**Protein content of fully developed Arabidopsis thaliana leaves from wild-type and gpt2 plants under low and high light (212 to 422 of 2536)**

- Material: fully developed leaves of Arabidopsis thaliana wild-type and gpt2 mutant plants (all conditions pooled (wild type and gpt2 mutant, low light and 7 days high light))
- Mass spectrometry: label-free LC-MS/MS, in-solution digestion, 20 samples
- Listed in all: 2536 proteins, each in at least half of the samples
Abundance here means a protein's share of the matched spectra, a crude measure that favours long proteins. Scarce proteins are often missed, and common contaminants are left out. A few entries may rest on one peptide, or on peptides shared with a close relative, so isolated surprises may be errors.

| gene | description | share (ppm) |
| --- | --- | --- |
| MPT3 | Mitochondrial phosphate carrier protein 3, mitochondrial | 1000 |
| RPL4A | Large ribosomal subunit protein uL4z | 990 |
| ENODL2 | Early nodulin-like protein 2 | 990 |
| RPL15 | Large ribosomal subunit protein uL15c | 990 |
| SHM4 | Serine hydroxymethyltransferase 4 | 990 |
| APM1 | Aminopeptidase M1 | 990 |
| NADP-ME2 | NADP-dependent malic enzyme 2 | 980 |
| CPN60 | Chaperonin CPN60, mitochondrial | 980 |
| AT1G04820 | TUA4 (tubulin alpha-4 chain) | 980 |
| AT3G63160.1 | unknown protein | 980 |
| CAC2 | Biotin carboxylase, chloroplastic | 970 |
| VDAC3 | Mitochondrial outer membrane protein porin 3 | 970 |
| ARF1 | ADP-ribosylation factor 1 | 970 |
| PDX11 | Pyridoxal 5'-phosphate synthase subunit PDX1.1 | 950 |
| PSAD2 | Photosystem I reaction center subunit II-2, chloroplastic | 950 |
| TIC62 | Protein TIC 62, chloroplastic | 950 |
| HSP90-7 | Endoplasmin homolog | 950 |
| RRF | Ribosome-recycling factor, chloroplastic | 950 |
| EMB2360 | Glutathione reductase, chloroplastic | 940 |
| APXT | L-ascorbate peroxidase T, chloroplastic | 940 |
| CLPB3 | Chaperone protein ClpB3, chloroplastic | 940 |
| DTC | Mitochondrial dicarboxylate/tricarboxylate transporter DTC | 940 |
| At1g71500 | Rieske (2Fe-2S) domain-containing protein | 940 |
| IMDH1 | 3-isopropylmalate dehydrogenase 1, chloroplastic | 930 |
| At1g54780 | UPF0603 protein At1g54780, chloroplastic | 930 |
| At3g47520 | Malate dehydrogenase, chloroplastic | 930 |
| VHA-a3 | V-type proton ATPase subunit a3 | 920 |
| GSTF9 | Glutathione S-transferase F9 | 920 |
| PATL1 | Patellin-1 | 910 |
| AOC2 | Allene oxide cyclase 2, chloroplastic | 910 |
| RPSaA | Small ribosomal subunit protein uS2z | 900 |
| LHCB1.3 | Chlorophyll a-b binding protein 1, chloroplastic | 900 |
| TUBB5 | Tubulin beta-5 chain | 890 |
| CYFBP | Fructose-1,6-bisphosphatase, cytosolic | 890 |
| At1g13930 | Nodulin-related protein 2 | 880 |
| GEP | Probable glutamyl endopeptidase, chloroplastic | 880 |
| At5g58330 | Malate dehydrogenase [NADP], chloroplastic | 880 |
| RPS3A | Small ribosomal subunit protein uS3z | 880 |
| GRF8 | 14-3-3-like protein G-BOX factor 14 kappa | 870 |
| FBA5 | Fructose-bisphosphate aldolase 5, cytosolic | 870 |
| BCA4 | Beta carbonic anhydrase 4 | 870 |
| At1g56190 | Phosphoglycerate kinase 2, chloroplastic | 870 |
| ADK1 | Adenosine kinase 1 | 860 |
| AOR | NADPH-dependent alkenal/one oxidoreductase, chloroplastic | 860 |
| PGMP | Phosphoglucomutase, chloroplastic | 850 |
| VHA-G1 | V-type proton ATPase subunit G1 | 850 |
| ACR11 | ACT domain-containing protein ACR11 | 850 |
| At3g59780 | Rhodanese/Cell cycle control phosphatase superfamily protein | 850 |
| At1g78830 | EP1-like glycoprotein 2 | 850 |
| petC | Cytochrome b6-f complex iron-sulfur subunit, chloroplastic | 850 |
| TOC159 | Translocase of chloroplast 159, chloroplastic | 850 |
| ISPG | 4-hydroxy-3-methylbut-2-en-1-yl diphosphate synthase (ferredoxin), chloroplastic | 840 |
| SIR | Assimilatory sulfite reductase (ferredoxin), chloroplastic | 840 |
| AKR2A | Ankyrin repeat domain-containing protein 2A | 830 |
| ADH2 | Alcohol dehydrogenase class-3 | 830 |
| TUBB9 | Tubulin beta-9 chain | 830 |
| ndhH | NAD(P)H-quinone oxidoreductase subunit H, chloroplastic | 830 |
| PSB27-1 | Photosystem II repair protein PSB27-H1, chloroplastic | 830 |
| ALDH2B4 | Aldehyde dehydrogenase family 2 member B4, mitochondrial | 830 |
| PSAG | Photosystem I reaction center subunit V, chloroplastic | 820 |
| RPE | Ribulose-5-phosphate-3-epimerase, chloroplastic | 820 |
| TIC55 | Protein TIC 55, chloroplastic | 810 |
| RD21A | Cysteine proteinase RD21A | 810 |
| P5CSA | Delta-1-pyrroline-5-carboxylate synthase A | 810 |
| RPL9 | Large ribosomal subunit protein bL9c | 810 |
| GLN1-2 | Glutamine synthetase cytosolic isozyme 1-2 | 800 |
| TRX3 | Thioredoxin H3 | 790 |
| RPL11 | Large ribosomal subunit protein uL11c | 790 |
| HSP70-3 | Heat shock 70 kDa protein 3 | 790 |
| rps3 | Small ribosomal subunit protein uS3c | 790 |
| PGD1 | 6-phosphogluconate dehydrogenase, decarboxylating 1, chloroplastic | 790 |
| RPL18AB | Large ribosomal subunit protein eL20y | 790 |
| STIC2 | Nucleoid-associated protein At2g24020, chloroplastic | 780 |
| AAE3 | Oxalate--CoA ligase | 780 |
| At1g04420 | aldo/keto reductase family protein | 780 |
| rps5 | Small ribosomal subunit protein uS5c | 770 |
| GSTF8 | Glutathione S-transferase F8, chloroplastic | 760 |
| NMT2 | Phosphoethanolamine N-methyltransferase 2 | 760 |
| At2g21530 | forkhead-associated domain-containing protein / FHA domain-containing protein | 760 |
| rpl14 | Large ribosomal subunit protein uL14c | 750 |
| PDH2 | Pyruvate dehydrogenase E1 component subunit beta-1, mitochondrial | 750 |
| RPS18A | Small ribosomal subunit protein uS13z/uS13y/uS13x | 750 |
| PCAP1 | Plasma membrane-associated cation-binding protein 1 | 740 |
| RACK1A | Small ribosomal subunit protein RACK1z | 740 |
| PORC | Protochlorophyllide reductase C, chloroplastic | 740 |
| GLYK | D-glycerate 3-kinase, chloroplastic | 740 |
| RPL7AA | Large ribosomal subunit protein eL8z | 740 |
| ACO1 | Aconitate hydratase 1 | 730 |
| PSAL | Photosystem I reaction center subunit XI, chloroplastic | 730 |
| PED1 | 3-ketoacyl-CoA thiolase 2, peroxisomal | 730 |
| CHLM | Magnesium protoporphyrin IX methyltransferase, chloroplastic | 730 |
| RPL8A | Large ribosomal subunit protein uL2z | 730 |
| GSA2 | Glutamate-1-semialdehyde 2,1-aminomutase 2, chloroplastic | 730 |
| GLX1 | Lactoylglutathione lyase GLX1 | 720 |
| RPL5A | Large ribosomal subunit protein uL18z | 720 |
| BAM3 | Beta-amylase 3, chloroplastic | 720 |
| RPL23A | Large ribosomal subunit protein uL14x/uL14z/uL14y | 710 |
| VDAC2 | Mitochondrial outer membrane protein porin 2 | 710 |
| EIF4A1 | Eukaryotic initiation factor 4A-1 | 710 |
| ASP1 | Aspartate aminotransferase, mitochondrial | 710 |
| CARB | Carbamoyl phosphate synthase arginine-specific large chain, chloroplastic | 710 |
| RPL4 | Large ribosomal subunit protein uL4c | 700 |
| GLDP2 | Glycine dehydrogenase (decarboxylating) 2, mitochondrial | 700 |
| At1g03680 | Thioredoxin M1, chloroplastic | 700 |
| SOQ1 | Protein SUPPRESSOR OF QUENCHING 1, chloroplastic | 700 |
| CBBY | CBBY-like protein | 690 |
| IIL1 | 3-isopropylmalate dehydratase large subunit, chloroplastic | 690 |
| PPDK | Pyruvate, phosphate dikinase 1, chloroplastic | 690 |
| HEMB1 | Delta-aminolevulinic acid dehydratase 1, chloroplastic | 690 |
| At2g21870 | Probable ATP synthase 24 kDa subunit, mitochondrial | 690 |
| RPS8A | Small ribosomal subunit protein eS8z | 690 |
| At5g02240 | Uncharacterized protein At5g02240 | 690 |
| At3g55410 | 2-oxoglutarate dehydrogenase E1 component, putative / oxoglutarate decarboxylase, putative / alpha-ketoglutaric dehydrogenase, putative | 690 |
| FFC | Signal recognition particle subunit SRP54, chloroplastic | 690 |
| CCD1 | Carotenoid 9,10(9',10')-cleavage dioxygenase 1 | 690 |
| GRF9 | 14-3-3-like protein GF14 mu | 690 |
| VTE3 | 2-methyl-6-phytyl-1,4-hydroquinone methyltransferase, chloroplastic | 690 |
| At4g34450 | Coatomer subunit gamma | 690 |
| TL17 | Thylakoid lumenal 17.4 kDa protein, chloroplastic | 680 |
| rpl2-A | Large ribosomal subunit protein uL2cz/uL2cy | 680 |
| RPS3AA | Small ribosomal subunit protein eS1z | 680 |
| EMB86 | Alanine--tRNA ligase, chloroplastic/mitochondrial | 670 |
| RGGC | RGG repeats nuclear RNA binding protein C | 670 |
| GLYR1 | Glyoxylate/succinic semialdehyde reductase 1 | 670 |
| H2B | Histone H2B.6 | 670 |
| At3g61260 | Uncharacterized protein At3g61260 | 670 |
| MFP1 | MAR-binding filament-like protein 1 | 670 |
| PORB | Protochlorophyllide reductase B, chloroplastic | 670 |
| LTA2 | Dihydrolipoyllysine-residue acetyltransferase component 4 of pyruvate dehydrogenase complex, chloroplastic | 670 |
| At1g09310 | Protein of unknown function, DUF538 | 660 |
| RBCS-1B | Ribulose bisphosphate carboxylase small subunit 1B, chloroplastic | 660 |
| TL20.3 | Thylakoid lumenal protein TL20.3, chloroplastic | 660 |
| KEA1 | K(+) efflux antiporter 1, chloroplastic | 660 |
| CNX1 | Calnexin homolog 1 | 660 |
| MDAR2 | Monodehydroascorbate reductase 2 | 660 |
| LHCA2 | Photosystem I chlorophyll a/b-binding protein 2, chloroplastic | 660 |
| At2g20420 | Succinate--CoA ligase [ADP-forming] subunit beta, mitochondrial | 660 |
| At2g27680 | aldo/keto reductase family protein | 660 |
| At4g23670 | major latex protein-related / MLP-related | 660 |
| MBP1 | Myrosinase-binding protein 1 | 650 |
| DAP | LL-diaminopimelate aminotransferase, chloroplastic | 650 |
| ACO2 | Aconitate hydratase 2, mitochondrial | 650 |
| PSRP2 | Small ribosomal subunit protein cS22 | 650 |
| At1g23190 | Probable phosphoglucomutase, cytoplasmic 1 | 650 |
| RPS14A | Small ribosomal subunit protein uS11z | 640 |
| RPS13 | Small ribosomal subunit protein uS13c | 640 |
| CYP18-4 | Peptidyl-prolyl cis-trans isomerase CYP18-4 | 640 |
| At1g07660 | Histone H4 | 640 |
| SBP1 | Selenium-binding protein 1 | 640 |
| PSAE2 | Photosystem I reaction center subunit IV B, chloroplastic | 640 |
| TRXM2 | Thioredoxin M2, chloroplastic | 640 |
| AOC1 | Allene oxide cyclase 1, chloroplastic | 640 |
| OSCA3.1 | Hyperosmolality-gated Ca2+ permeable channel 3.1 | 640 |
| JAL5 | Jacalin-related lectin 5 | 640 |
| GRF3 | 14-3-3-like protein GF14 psi | 630 |
| TIF4A-2 | Eukaryotic initiation factor 4A-2 | 630 |
| COR47 | Dehydrin COR47 | 630 |
| PPL1 | PsbP-like protein 1, chloroplastic | 630 |
| RPL7C | Large ribosomal subunit protein uL30x | 630 |
| HSP70-7 | Heat shock 70 kDa protein 7, chloroplastic | 630 |
| PNSB2 | Photosynthetic NDH subunit of subcomplex B 2, chloroplastic | 630 |
| At3g28220 | meprin and TRAF homology domain-containing protein / MATH domain-containing protein | 630 |
| RPS2C | Small ribosomal subunit protein uS5x | 620 |
| GPX1 | Phospholipid hydroperoxide glutathione peroxidase 1, chloroplastic | 620 |
| MSD1 | Superoxide dismutase [Mn] 1, mitochondrial | 620 |
| At3g52300 | ATP synthase subunit d, mitochondrial | 620 |
| LHCA1 | Chlorophyll a-b binding protein 6, chloroplastic | 620 |
| RPL4D | Large ribosomal subunit protein uL4y | 620 |
| TS1 | Threonine synthase 1, chloroplastic | 620 |
| At1g30230 | Elongation factor 1-delta 1 | 620 |
| At5g19510 | Elongation factor 1-beta 2 | 620 |
| CP33 | RNA-binding protein CP33, chloroplastic | 620 |
| CAC3 | Acetyl-coenzyme A carboxylase carboxyl transferase subunit alpha, chloroplastic | 610 |
| PAP3 | Probable plastid-lipid-associated protein 3, chloroplastic | 610 |
| DEGP1 | Protease Do-like 1, chloroplastic | 610 |
| At3g05900 | neurofilament protein-related | 600 |
| NDK1 | Nucleoside diphosphate kinase 1 | 600 |
| VHA-C | V-type proton ATPase subunit C | 600 |
| TOC75-3 | Protein TOC75-3, chloroplastic | 600 |
| At3g24170 | Glutathione reductase, cytosolic | 600 |
| UGD2 | UDP-glucose 6-dehydrogenase 2 | 600 |
| CYP74B2 | Probable inactive linolenate hydroperoxide lyase | 600 |
| JAL35 | Jacalin-related lectin 35 | 600 |
| At1g75040 | Pathogenesis-related protein 5 | 600 |
| STR4 | Rhodanese-like domain-containing protein 4, chloroplastic | 600 |
| APA1 | Aspartic proteinase A1 | 600 |
| E1 ALPHA | Pyruvate dehydrogenase E1 component subunit alpha-1, mitochondrial | 590 |
| PIP2-1 | Aquaporin PIP2-1 | 590 |
| HCF244 | Protein HIGH CHLOROPHYLL FLUORESCENCE PHENOTYPE 244, chloroplastic | 590 |
| TIG | Trigger factor-like protein TIG, Chloroplastic | 590 |
| AER | NADPH-dependent oxidoreductase 2-alkenal reductase | 590 |
| PER12 | Peroxidase 12 | 590 |
| CHLI1 | Magnesium-chelatase subunit ChlI-1, chloroplastic | 590 |
| GRF10 | 14-3-3-like protein GF14 epsilon | 580 |
| CURT1A | Protein CURVATURE THYLAKOID 1A, chloroplastic | 580 |
| ALATS | Alanine--tRNA ligase | 580 |
| LHCB3 | Chlorophyll a-b binding protein 3, chloroplastic | 580 |
| CPX1 | Coproporphyrinogen-III oxidase 1, chloroplastic | 580 |
| RPS3AB | Small ribosomal subunit protein eS1y | 580 |
| VHA-D | V-type proton ATPase subunit D | 570 |
| APX3 | L-ascorbate peroxidase 3 | 570 |
| GSTU20 | Glutathione S-transferase U20 | 570 |
| PNSL5 | Photosynthetic NDH subunit of lumenal location 5, chloroplastic | 570 |
| PURA | Adenylosuccinate synthetase, chloroplastic | 570 |
| At5g38660 | APE1 (ACCLIMATION OF PHOTOSYNTHESIS TO ENVIRONMENT) | 570 |
| LPD2 | Dihydrolipoyl dehydrogenase 2, chloroplastic | 560 |
| rps2 | Small ribosomal subunit protein uS2c | 560 |
| LHCB2.2 | Chlorophyll a-b binding protein 2.2, chloroplastic | 560 |
| HEME2 | Uroporphyrinogen decarboxylase 2, chloroplastic | 560 |
| AT5G17710.1 |  | 560 |
| HSP70-10 | Heat shock 70 kDa protein 10, mitochondrial | 560 |